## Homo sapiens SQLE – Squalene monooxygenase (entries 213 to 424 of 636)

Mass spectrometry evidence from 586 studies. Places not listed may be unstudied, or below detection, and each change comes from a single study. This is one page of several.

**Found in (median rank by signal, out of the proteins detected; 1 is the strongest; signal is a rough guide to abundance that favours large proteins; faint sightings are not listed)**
- mature monocyte-derived dendritic cells — #2400 of 3800 (1 study)
- TEX cells — #3200 of 6800 (1 study)
- LX-2 cells — #3400 of 7300 (2 studies, 2200 to 4500)
- cardiac fibroblasts — #2500 of 3900 (1 study)
- BT-549 cells — #3400 of 7200 (2 studies, 3300 to 3400)
- MCF7 and T47D cells — #3400 of 7400 (1 study)
- PANC-1 cells — #3100 of 6200 (2 studies, 2700 to 3600)
- neurons — #3000 of 5800 (1 study)
- HSB-2 cells — #2300 of 3300 (1 study)
- WM239A cells — #3400 of 7200 (1 study)
- iPSC-derived cardioids — #2700 of 4600 (1 study)
- RKO cells — #3400 of 7000 (5 studies, 2700 to 4400)
- MDA-MB-468 cells — #3700 of 8200 (2 studies, 3500 to 3800)
- OPM-2 cells — #3700 of 8100 (1 study)
- OVCAR-3 cells — #3800 of 8700 (2 studies, 2000 to 5600)
- pluripotent stem cells — #3100 of 5600 (1 study)
- A431 cells — #3700 of 8000 (2 studies, 3300 to 4000)
- HFF-1 cells — #3500 of 7200 (2 studies, 2900 to 4000)
- AGS cells — #3000 of 5300 (3 studies, 2200 to 3500)
- HFFF-TERT fibroblasts (Homo sapiens with Vaccinia virus) — #3400 of 6900 (2 studies, 3200 to 3700)
- PC-3 cells — #3600 of 7500 (4 studies, 2700 to 5200)
- THP-1 cells — #2900 of 4800 (5 studies, 1300 to 3700)
- U-937 cells — #3200 of 6100 (4 studies, 2500 to 3800)
- SEM cells — #3700 of 8100 (1 study)
- OCI-AML2 cells — #3200 of 6100 (1 study)
- NCI-H1568 cells — #3500 of 7200 (1 study)
- HL-60 cells — #2900 of 4800 (2 studies, 1900 to 3900)
- valve interstitial cells — #3600 of 7600 (1 study)
- PSN1 cells — #3900 of 8900 (1 study)
- NBL-S cells — #2600 of 3900 (1 study)
- SW1990 cells — #3500 of 7000 (1 study)
- iPSC-derived cardiomyocytes — #3300 of 6200 (5 studies, 2200 to 3700)
- mature monocyte-derived dendritic cells (Homo sapiens with human herpesvirus 1) — #2600 of 3800 (1 study)
- cancer cell lines — #3400 of 6600 (1 study)
- iPSC-derived microglia — #3400 of 6500 (1 study)
- Kasumi-1 cells — #3300 of 5900 (1 study)
- SKM-1 cells — #3300 of 6000 (1 study)
- HEK293T cells — #3400 of 6300 (20 studies, middle half 2800 to 3800)
- AC16 cells — #3400 of 6500 (2 studies, 3400 to 3500)
- LNCaP cells — #4000 of 8800 (1 study)
- LS180 cells — #4400 of 11000 (1 study)
- mesenchymal stem cells — #3500 of 6900 (2 studies, 2700 to 4400)
- EGI-1 cells — #3200 of 5800 (1 study)
- HCT116 cells — #3600 of 7000 (14 studies, middle half 3200 to 3900)
- U1 cells (Homo sapiens with Human immunodeficiency virus 1) — #3400 of 6400 (1 study)
- cultured cancer cells — #3900 of 8300 (1 study)
- dermal fibroblasts — #3500 of 6400 (3 studies, 740 to 4700)
- HT-1080 cells — #4000 of 8500 (2 studies, 3000 to 5000)
- iPSC-derived myoblasts — #3300 of 5700 (1 study)
- NCI-H1975 cells — #3200 of 5500 (2 studies, 1500 to 4900)
- primary hepatocytes — #3200 of 5400 (2 studies, 3100 to 3200)
- intracellular in epithelial cells (Pseudomonas aeruginosa with Homo sapiens) — #2800 of 4200 (1 study)
- foreskin fibroblasts — #3700 of 7200 (1 study)
- HCCLM3 cells — #3300 of 5800 (1 study)
- CD4+ CAR-T cells — #3100 of 5100 (1 study)
- VCaP cells — #3700 of 7100 (1 study)
- T cells — #2900 of 4400 (1 study)
- pancreatic duct-like organoids — #3100 of 5200 (2 studies, 2800 to 3500)
- Flp-In T-REx 293 cells — #4000 of 8300 (1 study)
- coronary artery smooth muscle cells — #2800 of 4000 (1 study)
- lung microvascular endothelial cells — #3000 of 4600 (1 study)
- iPSC-derived astrocytes — #3600 of 6800 (4 studies, 3400 to 3900)
- K029A cells — #3600 of 6600 (1 study)
- bone marrow mesenchymal stem cells — #3700 of 7100 (1 study)
- HPAF-II cells — #3100 of 4900 (1 study)
- NB1 cells — #4100 of 8300 (2 studies, 3100 to 5100)
- iPSC-derived endothelial cells — #3700 of 6700 (1 study)
- MOLT-4 cells — #3200 of 5000 (1 study)
- EOL-1 cells — #3400 of 5900 (1 study)
- SK-OV-3 cells — #3100 of 4800 (1 study)
- SD-1 cells — #3400 of 5700 (1 study)
- JHOC-5 cells — #3800 of 6900 (2 studies, 3500 to 4000)
- HaCaT cells — #3800 of 7100 (4 studies, 2600 to 5600)
- cholangiocytes — #3900 of 7500 (1 study)
- NCI-H929 cells — #4200 of 8500 (1 study)
- differentiated neural progenitor cells — #3500 of 5900 (1 study)
- HMC3 cells — #4100 of 8100 (2 studies, 3900 to 4400)
- LGG275 astrocytoma cells — #3400 of 5300 (1 study)
- LPS141 cells — #4200 of 8200 (1 study)
- gingival fibroblasts (Homo sapiens with Human alphaherpesvirus 1) — #3300 of 5200 (1 study)
- KURAMOCHI cells — #3300 of 5100 (1 study)
- UM-UC-3 cells — #3400 of 5200 (1 study)
- Mast97 cells — #4400 of 8700 (1 study)
- HFFF2 cells (Homo sapiens with Human betaherpesvirus 5) — #3900 of 6800 (1 study)
- OCI-AML3 cells — #3700 of 6000 (1 study)
- Hep3B2.1-7 cells — #3800 of 6600 (1 study)
- DU145 cells — #3700 of 6200 (2 studies, 3000 to 4500)
- GSC456 glioblastoma stem cells — #4000 of 7000 (1 study)
- IGROV1 cells — #3400 of 5200 (1 study)
- SUM159PT cells — #3600 of 5600 (3 studies, 3400 to 3800)
- Capan-2 cells — #3300 of 4900 (1 study)
- ovarian tumor — #4500 of 8900 (1 study)
- MDA-MB-231 cells — #4600 of 9300 (3 studies, 4500 to 6400)
- renal proximal tubular epithelial cells (Homo sapiens with BK polyomavirus) — #4100 of 7500 (1 study)
- hESC-derived organoids — #4000 of 7200 (1 study)
- ovarian clear cell carcinoma cells — #3800 of 6100 (1 study)
- NCI-H2030 cells — #3900 of 6500 (2 studies, 3000 to 4800)
- QBI-293 cells — #4000 of 7000 (1 study)
- HEK293 cells — #4100 of 7200 (23 studies, middle half 3400 to 4600)
- melanoma cells — #4200 of 7400 (1 study)
- KBM-7 cells — #4300 of 7500 (1 study)
- SW480 cells — #4400 of 8200 (4 studies, 3000 to 4900)
- KM12L4a cells — #3700 of 5600 (1 study)
- skin fibroblasts — #4200 of 7300 (2 studies, 2200 to 6200)
- 1321N1 cells — #5200 of 11000 (1 study)
- pancreatic cancer cells — #3800 of 5900 (2 studies, 2700 to 5000)
- UT-7 cells — #3800 of 5900 (1 study)
- SH-SY5Y cells — #4700 of 8700 (7 studies, 3000 to 5500)
- LM2 cells — #4300 of 7400 (1 study)
- KM12SM cells — #4100 of 6700 (1 study)
- cancer-associated fibroblasts — #4100 of 6700 (2 studies, 3900 to 4300)
- H460 cells — #4100 of 6500 (1 study)
- SK-MEL-2 cells — #4500 of 8000 (1 study)
- OV81.2 cells — #4300 of 7200 (1 study)
- articular chondrocytes — #4300 of 7200 (1 study)
- MIA PaCa-2 cells — #4200 of 6900 (4 studies, 3400 to 5200)
- MAST109 cells — #4700 of 8700 (1 study)
- liver metastasis — #4300 of 7000 (1 study)
- ML-2 cells — #3900 of 5800 (1 study)
- head and neck squamous cell carcinoma tumor — #4900 of 9200 (1 study)
- VL-17A cells — #4000 of 6100 (1 study)
- LNCaP AI cells — #4200 of 6700 (1 study)
- transplanted colon organoids — #4200 of 6700 (1 study)
- SK-MEL-28 cells — #5400 of 11000 (1 study)
- renal proximal tubular epithelial cells — #4500 of 7500 (1 study)
- 22Rv1 cells — #4400 of 7000 (2 studies, 4000 to 4700)
- BLM cells — #4600 of 7700 (1 study)
- A549 cells (Homo sapiens with Human adenovirus C serotype 5) — #3900 of 5600 (1 study)
- Ewing sarcoma cells — #4500 of 7300 (1 study)
- RC-K8 cells — #4700 of 7800 (1 study)
- SNU-C5 cells (Homo sapiens with Escherichia coli) — #5000 of 9100 (1 study)
- NB4 cells — #4100 of 6000 (1 study)
- liver endothelial cells — #4900 of 8400 (1 study)
- KCNR cells — #5000 of 8700 (1 study)
- SNU-C5 cells — #4800 of 8000 (1 study)
- mammary xenograft tumor (Homo sapiens with Mus musculus) — #4900 of 8100 (1 study)
- HUVEC — #5200 of 8900 (2 studies, 5100 to 5200)
- umbilical vein endothelial cells — #4500 of 6700 (1 study)
- SKOV3-IP1 cells — #4400 of 6300 (1 study)
- osteoblasts — #4700 of 7100 (1 study)
- osteosarcoma cells — #4700 of 7100 (1 study)
- 1BR3-hTERT cells — #4800 of 7400 (1 study)
- SNU-423 cells — #4600 of 6600 (1 study)
- colorectal tumor — #5100 of 8000 (2 studies, 3800 to 6300)
- blood outgrowth endothelial cells — #5200 of 8300 (1 study)
- T-ALL cells — #5100 of 7500 (1 study)
- lymphoma cell lines — #5700 of 9100 (1 study)
- BT-20 cells — #5500 of 8100 (1 study)
- SW620 cells — #5400 of 7900 (1 study)
- brain endothelial cells — #5900 of 8500 (1 study)
- T-REx-293 cells — #6100 of 8900 (1 study)

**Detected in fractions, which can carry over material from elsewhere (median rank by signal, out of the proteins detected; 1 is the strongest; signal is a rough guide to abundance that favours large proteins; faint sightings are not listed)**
- THP-1 macrophages, lipid droplets — #67 of 1600 (1 study)
- HEK293T cells, REEP5-positive ER membrane vesicles — #190 of 3700 (1 study)
- SUM159PT cells, lipid droplets — #170 of 620 (1 study)
- metastatic melanoma tissue, extracellular vesicles — #720 of 6000 (1 study)
- NB-EBC1 cells, plasma membrane — #820 of 5000 (1 study)
- HEK293T cells, SEC61b-positive ER membrane vesicles — #480 of 1700 (1 study)
- HepG2 cells, mitochondria — #500 of 1700 (1 study)
- HCT116 cells, mitochondria — #710 of 2700 (1 study)
- Huh7 cells, cytoplasm — #1100 of 5700 (1 study)
- SK-N-BE(2)-C cells, plasma membrane — #980 of 4900 (1 study)
- PNT2 cells, membranes — #780 of 3000 (1 study)
- P493-6 cells, membranes — #760 of 2700 (1 study)
- retinal pigment epithelium, mitochondria-enriched fraction — #1000 of 4100 (1 study)
- HEK293T cells, extracellular vesicles — #1000 of 4200 (1 study)
- HEK293T cells, microsomes — #1300 of 6400 (1 study)
- A549 cells, late endosomes (Homo sapiens with Influenza A virus) — #1700 of 7200 (1 study)
- A549 cells, early endosomes (Homo sapiens with Influenza A virus) — #1700 of 7400 (1 study)
- IMR-90 cells, soluble fraction — #1800 of 7100 (1 study)

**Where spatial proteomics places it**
- endoplasmic reticulum — Flp-In 293 cells, liver, HEK293 cells, iNeurons, CFBE41o- cells
- plasma membrane (UniProt gives microsome membrane and endoplasmic reticulum) — SGBS adipocytes, A549 cells

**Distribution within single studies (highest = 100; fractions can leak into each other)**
- HCC1569 cells 100, BT-549 cells 54, HCC70 cells 50, SK-BR-3 cells 42, down to HCC1187 cells 32
- HCC1419 cells 100, SUM149PT cells 76, MCF7 cells 75, HCC38 cells 55, down to MDA-MB-157 cells 33
- HCC2157 cells 100, HCC1599 cells 88, BT-549 cells 76, HCC1937 cells 46, down to MDA-MB-231 cells 32
- induced pluripotent stem cells 100, embryoid bodies 49, foreskin fibroblasts 37
- induced pluripotent stem cells 100, HT-29 cells 88, RKO cells 47
- embryonic stem cells 100, embryoid bodies 53, foreskin fibroblasts 41
- embryonic stem cells 100, embryoid bodies 55, foreskin fibroblasts 40
- KG-1 cells 100, HEL92.1.7 cells 90, SET-2 cells 72, KG-1a cells 72, down to OCI-AML5 cells 9
- SH-4 cells 100, SK-MEL-1 cells 68, RPMI-7951 cells 48, SK-MEL-3 cells 47, down to A375 cells 3
- TANOUE cells 100, HPB-ALL cells 98, CCRF-HSB-2 cells 92, MOLT-4 cells 86, down to P30-OHKUBO cells 21
- TT cells 100, SU.86.86 cells 76, COR-L24 cells 55, KYSE-270 cells 29
- PNT2 cells membranes 100, SK-BR-3 cells membranes 27
- induced pluripotent stem cells 100, iPSC-derived endothelial cells 72, HUVEC 21
- U2OS cells 100, HCT116 cells 51, HEK293T cells 42, RPE1 cells 28
- Huh7 cells 100, HepG2 cells 57, HuH-1 cells 52, HuH-6 cells 49, down to HLF cells 10
- MCF7 cells 100, Jurkat cells 37, A431 cells 31, SK-MEL-147 cells 27, down to NCI-H1975 cells 12
- Panc 10.05 cells 100, HPAC cells 65, PANC-1 cells 32, SW1990 cells 18, down to AsPC-1 cells 3
- MCF7 cells 100, HepG2 cells 49, U2OS cells 41, GAMG cells 23, down to HEK293 cells 2
- Huh7 cells 100, HepG2 cells 57, HuH-1 cells 52, Huh-6 cells 49, down to HLF cells 10
- K562 cells 100, NOMO-1 cells 99, MOLM-16 cells 12
- fractions of HEK293T cells: REEP5-positive ER membrane vesicles 100, microsomes 11, whole 5
- fractions of HEK293T cells: SEC61b-positive ER membrane vesicles 100, microsomes 19, whole 10

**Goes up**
- NS1 G184R vs NS1 G184 virus (F103/M106 background), in human A549 cells: 1.7× (n=6)
- influenza A virus infection (18 h) vs mock, in human A549 cells: 1.8× (n=3)
- PRDX6 knockdown vs control siRNA, in human A549 lung carcinoma cells: 1.7× (n=3)
- 3D culture vs 2D adherent culture, control shGFP cells, in human A673 Ewing sarcoma cells: 1.4× (n=3)
- adrenocortical tumour vs normal adrenal tissue, in adrenal gland tissue from children: 5× (n=32)
- TGS1 knockdown vs control shRNA, in human acute myeloid leukaemia cells: 1.7× (n=3)
- osteogenic induction for 14 days vs growth medium (day 0), mock control cells, in human ASC/TERT1 adipose-derived mesenchymal stem cells carrying an empty vector: 3.5× (n=3)
- EBV infection (2 days) vs uninfected, in primary B cells isolated from human peripheral blood and cultured: 4.5× (n=3)
- EBV infection (4 days) vs uninfected, in primary B cells isolated from human peripheral blood and cultured: 2.9× (n=3)
- EBV infection (7 days) vs uninfected, in primary B cells isolated from human peripheral blood and cultured: 3.6× (n=3)
- EBV infection (14 days) vs uninfected, in primary B cells isolated from human peripheral blood and cultured: 4.3× (n=3)
- EBV infection (28 days) vs uninfected, in primary B cells isolated from human peripheral blood and cultured: 4.1× (n=3)
- 3D culture vs 2D culture, in human C3A hepatocellular carcinoma cells: 2.4× (n=3)
- 0.3 µM Compound X (18 h) vs DMSO vehicle, in primary human intrahepatic cholangiocytes grown in culture: 2.5× (n=3)
- 1 µM Compound X (18 h) vs DMSO vehicle, in primary human intrahepatic cholangiocytes grown in culture: 3.4× (n=3)
- 3 µM Compound X (18 h) vs DMSO vehicle, in primary human intrahepatic cholangiocytes grown in culture: 4× (n=3)
- differentiated cells vs stem cells, in differentiated epithelial cells of human colon organoids grown in vitro vs stem cells of human colon organoids grown in vitro: 3.1× (n=3)
- goblet cells vs stem cells, in goblet cells of human colon organoids grown in vitro vs stem cells of human colon organoids grown in vitro: 1.6× (n=3)
- 1% O2 vs 20% O2 for 7 days, in primary human coronary artery endothelial cells cultured for 7 days: quantified only in 1% O2 (n=5)